## XP_020929117.1 (BAG family molecular chaperone regulator 3) in Sus scrofa

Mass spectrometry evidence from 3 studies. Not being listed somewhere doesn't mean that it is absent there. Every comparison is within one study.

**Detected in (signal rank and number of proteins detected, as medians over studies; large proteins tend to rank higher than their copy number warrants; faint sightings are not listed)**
• skeletal muscle; #290 of 1800 (2 studies, 260 to 320)
• skeletal muscle (upper arm); #310 of 1600 (1 study)
• skeletal muscle (thigh); #350 of 1700 (1 study)
• triceps brachii muscle; #290 of 950 (1 study)
• heart; #480 of 1300 (2 studies, 470 to 490)
• biceps femoris muscle; #400 of 910 (1 study)
• muscle satellite cells; #1400 of 2700 (1 study)